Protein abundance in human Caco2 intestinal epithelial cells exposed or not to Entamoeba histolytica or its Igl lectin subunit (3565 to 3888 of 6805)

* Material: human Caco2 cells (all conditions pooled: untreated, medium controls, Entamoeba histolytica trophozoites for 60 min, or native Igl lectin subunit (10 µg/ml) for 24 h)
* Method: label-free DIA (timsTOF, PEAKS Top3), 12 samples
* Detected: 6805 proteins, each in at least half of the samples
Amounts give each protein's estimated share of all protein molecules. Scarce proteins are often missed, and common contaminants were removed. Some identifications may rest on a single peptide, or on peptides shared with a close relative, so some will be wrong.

gene,description,share (ppm)
HGH1,Protein HGH1 homolog,68
GADD45GIP1,Large ribosomal subunit protein mL64,68
AP2S1,AP-2 complex subunit sigma,68
SIRT2,NAD-dependent protein deacetylase sirtuin-2,68
STRIP1,Striatin-interacting protein 1,68
ABR,Active breakpoint cluster region-related protein,68
USP32,Ubiquitin carboxyl-terminal hydrolase 32,68
DEPDC5,GATOR1 complex protein DEPDC5,68
TIMM9,Mitochondrial import inner membrane translocase subunit Tim9,68
SAP30BP,SAP30-binding protein,68
ABCC5,ATP-binding cassette sub-family C member 5,68
CCNT1,Cyclin-T1,68
VGLL4,Transcription cofactor vestigial-like protein 4,68
NARS2,Asparaginyl-tRNA synthetase,68
ATG3,Ubiquitin-like-conjugating enzyme ATG3,68
SIAE,Sialate O-acetylesterase,68
BTF3,Transcription factor BTF3,68
EPB41L2,Band 4.1-like protein 2,68
GRWD1,Glutamate-rich WD repeat-containing protein 1,68
ZNFX1,NFX1-type zinc finger-containing protein 1,68
REL,Proto-oncogene c-Rel,68
NEDD4,E3 ubiquitin-protein ligase NEDD4,68
FAF2,FAS-associated factor 2,68
USP10,Ubiquitin carboxyl-terminal hydrolase 10,68
C1orf198,Uncharacterized protein C1orf198,68
SCLY,Selenocysteine lyase,68
UBAP2L,Ubiquitin-associated protein 2-like,68
TRADD,Tumor necrosis factor receptor type 1-associated DEATH domain protein,68
RFK,Riboflavin kinase,68
CDK7,Cyclin-dependent kinase 7,68
DAG1,Dystroglycan 1,68
CPSF4,Cleavage and polyadenylation specificity factor subunit 4,68
SMC6,Structural maintenance of chromosomes protein 6,68
ADA,Adenosine deaminase,68
POLR2D,DNA-directed RNA polymerase II subunit RPB4,67
CHST13,Carbohydrate sulfotransferase 13,67
ALG2,"Alpha-1,3/1,6-mannosyltransferase ALG2",67
TPP1,Tripeptidyl-peptidase 1,67
EDC3,Enhancer of mRNA-decapping protein 3,67
MICA,MHC class I polypeptide-related sequence A,67
KIF23,Kinesin-like protein KIF23,67
NFRKB,Nuclear factor related to kappa-B-binding protein,67
SH3TC1,SH3 domain and tetratricopeptide repeat-containing protein 1,67
GALNT7,N-acetylgalactosaminyltransferase 7,67
TNRC18,Trinucleotide repeat-containing gene 18 protein,67
HS1BP3,HCLS1-binding protein 3,67
DCTN4,Dynactin subunit 4,67
AKAP17A,A-kinase anchor protein 17A,67
IREB2,Iron-responsive element-binding protein 2,67
MAPKBP1,Mitogen-activated protein kinase-binding protein 1,67
KBTBD11,Kelch repeat and BTB domain-containing protein 11,67
PKN2,Serine/threonine-protein kinase N2,67
RALA,Ras-related protein Ral-A,67
PIP4K2B,Phosphatidylinositol 5-phosphate 4-kinase type-2 beta,67
ARFRP1,ADP-ribosylation factor-related protein 1,67
NUBP1,Cytosolic Fe-S cluster assembly factor NUBP1,67
HMCES,Abasic site processing protein HMCES,67
ZNRD2,Protein ZNRD2,67
CHAC2,Glutathione-specific gamma-glutamylcyclotransferase 2,67
CCDC88C,Protein Daple,67
AKAP8,A-kinase anchor protein 8,67
BRD8,Bromodomain-containing protein 8,67
NSUN5P2,Putative methyltransferase NSUN5C,67
GMDS,"GDP-mannose 4,6 dehydratase",66
PRPSAP2,Phosphoribosyl pyrophosphate synthase-associated protein 2,66
HSBP1,Heat shock factor-binding protein 1,66
APMAP,Adipocyte plasma membrane-associated protein,66
NDUFS1,"NADH-ubiquinone oxidoreductase 75 kDa subunit, mitochondrial",66
ABHD11,sn-1-specific diacylglycerol lipase ABHD11,66
SRA1,Steroid receptor RNA activator 1,66
NFYC,Nuclear transcription factor Y subunit gamma,66
KRAS,GTPase KRas,66
TYK2,Non-receptor tyrosine-protein kinase TYK2,66
TPK1,Thiamine pyrophosphokinase 1,66
ABCC3,ATP-binding cassette sub-family C member 3,66
NUDCD3,NudC domain-containing protein 3,66
TUBB2B,Tubulin beta-2B chain,66
CTCF,Transcriptional repressor CTCF,66
XPO6,Exportin-6,66
MRPS34,Small ribosomal subunit protein mS34,66
BRCC3,Lys-63-specific deubiquitinase BRCC36,66
NME6,Nucleoside diphosphate kinase 6,66
PLEKHA5,Pleckstrin homology domain-containing family A member 5,66
VPS8,Vacuolar protein sorting-associated protein 8 homolog,66
USP37,Ubiquitin carboxyl-terminal hydrolase 37,66
MRPL10,Large ribosomal subunit protein uL10m,66
APOBEC3B,DNA dC->dU-editing enzyme APOBEC-3B,66
GALNT6,Polypeptide N-acetylgalactosaminyltransferase 6,66
CD46,Membrane cofactor protein,66
SRSF7,Serine/arginine-rich splicing factor 7,66
HYPK,Huntingtin-interacting protein K,66
NOCT,Nocturnin,66
WDR59,GATOR2 complex protein WDR59,66
CCNH,Cyclin-H,66
ADO,2-aminoethanethiol dioxygenase,66
PALS1,Protein PALS1,66
LRP2,Low-density lipoprotein receptor-related protein 2,66
CMSS1,Protein CMSS1,66
DERA,Deoxyribose-phosphate aldolase,66
DOCK11,Dedicator of cytokinesis protein 11,66
NTPCR,Cancer-related nucleoside-triphosphatase,66
FBXL12,F-box/LRR-repeat protein 12,66
MCM8,DNA helicase MCM8,65
RUFY2,RUN and FYVE domain-containing protein 2,65
VAPB,Vesicle-associated membrane protein-associated protein B/C,65
F11R,Junctional adhesion molecule A,65
PRKAB2,5'-AMP-activated protein kinase subunit beta-2,65
TAB3,TGF-beta-activated kinase 1 and MAP3K7-binding protein 3,65
TTC21B,Tetratricopeptide repeat protein 21B,65
GLCCI1,Glucocorticoid-induced transcript 1 protein,65
FKBP15,FK506-binding protein 15,65
WDR41,WD repeat-containing protein 41,65
TEX11,Testis-expressed protein 11,65
CYLD,Ubiquitin carboxyl-terminal hydrolase CYLD,65
PTBP2,Polypyrimidine tract-binding protein 2,65
TGFBR2,TGF-beta receptor type-2,65
RPS26,Small ribosomal subunit protein eS26,65
CDK2,Cyclin-dependent kinase 2,65
COG8,Conserved oligomeric Golgi complex subunit 8,65
LSM4,U6 snRNA-associated Sm-like protein LSm4,65
KHDRBS1,"KH domain-containing, RNA-binding, signal transduction-associated protein 1",65
CHM,Rab proteins geranylgeranyltransferase component A 1,65
WDR7,WD repeat-containing protein 7,65
CBX4,E3 SUMO-protein ligase CBX4,65
GOLGA1,Golgin subfamily A member 1,65
TFIP11,Tuftelin-interacting protein 11,65
RILPL1,RILP-like protein 1,65
BLM,RecQ-like DNA helicase BLM,65
AP3M1,AP-3 complex subunit mu-1,65
HEXA,Beta-hexosaminidase subunit alpha,65
POP7,Ribonuclease P protein subunit p20,65
TDRD3,Tudor domain-containing protein 3,65
TRMT1L,tRNA (guanine(27)-N(2))-dimethyltransferase,65
C2orf69,Mitochondrial protein C2orf69,65
SCO1,"Protein SCO1 homolog, mitochondrial",65
PPP2R5A,Serine/threonine-protein phosphatase 2A 56 kDa regulatory subunit alpha isoform,65
MED30,Mediator of RNA polymerase II transcription subunit 30,65
CHD3,Chromodomain-helicase-DNA-binding protein 3,65
DCUN1D4,DCN1-like protein 4,65
DOCK4,Dedicator of cytokinesis protein 4,65
MTDH,Protein LYRIC,65
PPP1R13L,RelA-associated inhibitor,65
STAU1,Double-stranded RNA-binding protein Staufen homolog 1,65
VPS52,Vacuolar protein sorting-associated protein 52 homolog,65
FAM50A,Protein FAM50A,65
FNTB,Protein farnesyltransferase subunit beta,65
CROCC,Rootletin,65
HNMT,Histamine N-methyltransferase,65
CORO6,Coronin-6,65
SSBP1,"Single-stranded DNA-binding protein, mitochondrial",65
STX7,Syntaxin-7,65
HDAC4,Histone deacetylase 4,65
ZFYVE16,Zinc finger FYVE domain-containing protein 16,65
SH3GLB2,Endophilin-B2,65
FMNL2,Formin-like protein 2,65
IAH1,Isoamyl acetate-hydrolyzing esterase 1 homolog,65
GATD1,Glutamine amidotransferase-like class 1 domain-containing protein 1,64
MYO9A,Unconventional myosin-IXa,64
SLAIN2,SLAIN motif-containing protein 2,64
CISD1,CDGSH iron-sulfur domain-containing protein 1,64
MRPS26,Small ribosomal subunit protein mS26,64
LDLR,Low-density lipoprotein receptor,64
ZNF638,Zinc finger protein 638,64
SLC39A14,Metal cation symporter ZIP14,64
TBL1XR1,F-box-like/WD repeat-containing protein TBL1XR1,64
DENND4C,DENN domain-containing protein 4C,64
MRPS15,Small ribosomal subunit protein uS15m,64
POLR2J3,DNA-directed RNA polymerase II subunit RPB11-b2,64
POLR2J2,DNA-directed RNA polymerase II subunit RPB11-b1,64
POLR2J,DNA-directed RNA polymerase II subunit RPB11-a,64
AMBRA1,Activating molecule in BECN1-regulated autophagy protein 1,64
CUTC,Copper homeostasis protein cutC homolog,64
PECR,Peroxisomal trans-2-enoyl-CoA reductase,64
PPP2R5E,Serine/threonine-protein phosphatase 2A 56 kDa regulatory subunit epsilon isoform,64
ZBTB21,Zinc finger and BTB domain-containing protein 21,64
TP53RK,EKC/KEOPS complex subunit TP53RK,64
WIPI2,WD repeat domain phosphoinositide-interacting protein 2,64
NCOA7,Nuclear receptor coactivator 7,64
CHMP1A,Charged multivesicular body protein 1a,64
METTL16,RNA N(6)-adenosine-methyltransferase METTL16,64
TBC1D23,TBC1 domain family member 23,64
GALT,Galactose-1-phosphate uridylyltransferase,64
GVINP1,Interferon-induced very large GTPase 1,64
PPAN,Suppressor of SWI4 1 homolog,64
TOP2B,DNA topoisomerase 2-beta,64
MRPL45,Large ribosomal subunit protein mL45,64
TMEM245,Transmembrane protein 245,64
WDR62,WD repeat-containing protein 62,64
ERI1,3'-5' exoribonuclease 1,64
GRK3,G protein-coupled receptor kinase 3,63
BUD31,Protein BUD31 homolog,63
UTP6,U3 small nucleolar RNA-associated protein 6 homolog,63
RIPOR1,Rho family-interacting cell polarization regulator 1,63
CNOT3,CCR4-NOT transcription complex subunit 3,63
FANCA,Fanconi anemia group A protein,63
MICALL1,MICAL-like protein 1,63
GMPPB,Mannose-1-phosphate guanylyltransferase catalytic subunit beta,63
CIAO3,Cytosolic iron-sulfur assembly component 3,63
BST2,Bone marrow stromal antigen 2,63
WDCP,WD repeat and coiled-coil-containing protein,63
ARHGAP27,Rho GTPase-activating protein 27,63
BNIP3L,BCL2/adenovirus E1B 19 kDa protein-interacting protein 3-like,63
SOWAHC,Ankyrin repeat domain-containing protein SOWAHC,63
CEMIP2,Cell surface hyaluronidase CEMIP2,63
NAA30,N-alpha-acetyltransferase 30,63
LIN7B,Protein lin-7 homolog B,63
ARL1,ADP-ribosylation factor-like protein 1,63
ASXL2,Putative Polycomb group protein ASXL2,63
ASH2L,Set1/Ash2 histone methyltransferase complex subunit ASH2,63
CREBBP,CREB-binding protein,63
ARID1A,AT-rich interactive domain-containing protein 1A,63
ZWILCH,Protein zwilch homolog,63
EGLN1,Egl nine homolog 1,63
FANCI,Fanconi anemia group I protein,63
CLIP2,CAP-Gly domain-containing linker protein 2,63
MTHFD1L,"Monofunctional C1-tetrahydrofolate synthase, mitochondrial",63
TTI1,TELO2-interacting protein 1 homolog,63
BLOC1S4,Biogenesis of lysosome-related organelles complex 1 subunit 4,63
SPG11,Spatacsin,63
CAPN7,Calpain-7,63
SELENOF,Selenoprotein F,63
MSI2,RNA-binding protein Musashi homolog 2,63
ANLN,Anillin,63
ABCB6,ATP-binding cassette sub-family B member 6,63
ZNF687,Zinc finger protein 687,63
PLRG1,Pleiotropic regulator 1,63
DCAF13,DDB1- and CUL4-associated factor 13,63
LANCL1,Glutathione S-transferase LANCL1,62
RASSF5,Ras association domain-containing protein 5,62
PTPRF,Receptor-type tyrosine-protein phosphatase F,62
CHCHD5,Coiled-coil-helix-coiled-coil-helix domain-containing protein 5,62
STK39,STE20/SPS1-related proline-alanine-rich protein kinase,62
TIMMDC1,"Complex I assembly factor TIMMDC1, mitochondrial",62
POP1,Ribonucleases P/MRP protein subunit POP1,62
COMMD7,COMM domain-containing protein 7,62
NAV3,Neuron navigator 3,62
UFM1,Ubiquitin-fold modifier 1,62
SLC1A5,Neutral amino acid transporter B(0),62
BRK1,Protein BRICK1,62
UQCRC2,"Cytochrome b-c1 complex subunit 2, mitochondrial",62
SREK1,Splicing regulatory glutamine/lysine-rich protein 1,62
IRF3,Interferon regulatory factor 3,62
NDUFAF4,NADH dehydrogenase [ubiquinone] 1 alpha subcomplex assembly factor 4,62
NEURL4,Neuralized-like protein 4,62
CLPX,"ATP-dependent clpX-like chaperone, mitochondrial",62
POGLUT2,Protein O-glucosyltransferase 2,62
GABARAPL2,Gamma-aminobutyric acid receptor-associated protein-like 2,62
MTCH2,Mitochondrial carrier homolog 2,62
MAFK,Transcription factor MafK,62
ASDURF,ASNSD1 upstream open reading frame protein,62
AURKA,Aurora kinase A,62
DNAJB6,DnaJ homolog subfamily B member 6,62
SNX15,Sorting nexin-15,62
FER,Tyrosine-protein kinase Fer,62
CDAN1,Codanin-1,62
RRN3,RNA polymerase I-specific transcription initiation factor RRN3,62
HM13,Signal peptide peptidase,62
NOP14,Nucleolar protein 14,62
WDR26,WD repeat-containing protein 26,62
SEC61A1,Protein transport protein Sec61 subunit alpha isoform 1,62
SEC61A2,Protein transport protein Sec61 subunit alpha isoform 2,62
RAPGEF6,Rap guanine nucleotide exchange factor 6,61
NOL9,Polynucleotide 5'-hydroxyl-kinase NOL9,61
CRELD2,Protein disulfide isomerase CRELD2,61
MBD3,Methyl-CpG-binding domain protein 3,61
TAF8,Transcription initiation factor TFIID subunit 8,61
BORCS5,BLOC-1-related complex subunit 5,61
PPIL2,RING-type E3 ubiquitin-protein ligase PPIL2,61
VMA12,Vacuolar ATPase assembly protein VMA12,61
DOCK7,Dedicator of cytokinesis protein 7,61
PPP2R2C,Serine/threonine-protein phosphatase 2A 55 kDa regulatory subunit B gamma isoform,61
ZC3HAV1L,Zinc finger CCCH-type antiviral protein 1-like,61
MTUS2,Microtubule-associated tumor suppressor candidate 2,61
ZMIZ2,Zinc finger MIZ domain-containing protein 2,61
NF2,Merlin,61
MRPS5,Small ribosomal subunit protein uS5m,61
FLYWCH2,FLYWCH family member 2,61
FAM83D,Protein FAM83D,61
RIGI,Antiviral innate immune response receptor RIG-I,61
TDP2,Tyrosyl-DNA phosphodiesterase 2,61
MOGS,Mannosyl-oligosaccharide glucosidase,61
RCL1,RNA 3'-terminal phosphate cyclase-like protein,61
PPP2R5C,Serine/threonine-protein phosphatase 2A 56 kDa regulatory subunit gamma isoform,61
ODF2,Outer dense fiber protein 2,61
ANAPC2,Anaphase-promoting complex subunit 2,61
TMEM126B,"Complex I assembly factor TMEM126B, mitochondrial",61
ADGRB2,Adhesion G protein-coupled receptor B2,61
EIF1,Eukaryotic translation initiation factor 1,61
EHMT1,Histone-lysine N-methyltransferase EHMT1,61
DEF6,Differentially expressed in FDCP 6 homolog,61
DACT3,Dapper homolog 3,61
DHX40,Probable ATP-dependent RNA helicase DHX40,61
PIK3C3,Phosphatidylinositol 3-kinase catalytic subunit type 3,61
TMEM33,Transmembrane protein 33,61
PIGN,GPI ethanolamine phosphate transferase 1,61
SH3BGRL2,SH3 domain-binding glutamic acid-rich-like protein 2,61
PEX11B,Peroxisomal membrane protein 11B,61
SMARCB1,SWI/SNF-related matrix-associated actin-dependent regulator of chromatin subfamily B member 1,61
LMTK2,Serine/threonine-protein kinase LMTK2,61
FEM1A,Protein fem-1 homolog A,61
RBM42,RNA-binding protein 42,61
PCYOX1,Prenylcysteine oxidase 1,61
PSMB10,Proteasome subunit beta type-10,61
PNPLA8,Calcium-independent phospholipase A2-gamma,61
CCDC174,Coiled-coil domain-containing protein 174,61
FASTKD3,"FAST kinase domain-containing protein 3, mitochondrial",61
HEATR1,HEAT repeat-containing protein 1,60
CNPY3,Protein canopy homolog 3,60
GALNT12,Polypeptide N-acetylgalactosaminyltransferase 12,60
TOE1,Target of EGR1 protein 1,60
MAPKAP1,Target of rapamycin complex 2 subunit MAPKAP1,60
ATP5ME,"ATP synthase F(0) complex subunit e, mitochondrial",60
STX16,Syntaxin-16,60
PET100,"Protein PET100 homolog, mitochondrial",60
EXOSC6,Exosome complex component MTR3,60
TNPO2,Transportin-2,60
PPP1R14B,Protein phosphatase 1 regulatory subunit 14B,60
LRRC8D,Volume-regulated anion channel subunit LRRC8D,60
STX6,Syntaxin-6,60
GALNS,N-acetylgalactosamine-6-sulfatase,60
TECPR1,Tectonin beta-propeller repeat-containing protein 1,60
ZNF552,Zinc finger protein 552,60
POLR3C,DNA-directed RNA polymerase III subunit RPC3,60
UTP3,Something about silencing protein 10,60